# LPC 24:4

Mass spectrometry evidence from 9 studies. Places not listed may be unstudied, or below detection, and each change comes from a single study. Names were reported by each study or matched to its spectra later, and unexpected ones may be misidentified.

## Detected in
- liver (Mus musculus): 2 studies
- blood plasma (Mus musculus): 2 studies
- blood plasma (Homo sapiens): 1 study
- prostate (Homo sapiens): 1 study
- epididymal adipose tissue (Mus musculus): 1 study
- cerebral cortex (Mus musculus): 1 study
- gastroesophageal junction (Mus musculus): 1 study
- blood plasma (Rattus norvegicus): 1 study
- distal colon (Rattus norvegicus): 1 study

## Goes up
- blood plasma of male C57BL/6 mice; high-fat diet for 10 weeks vs chow diet, both in adult mice: 3.3× (n=10)
- distal colon of rats; tumor vs no tumor, without fish oil: 5.2× (n=3)
- liver of male C57BL/6J mice; aged (112 weeks) vs young (8 weeks): 7.9× (n=5)

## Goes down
- distal colon of rats; fish oil vs no fish oil, with tumor: 6.2× (n=3)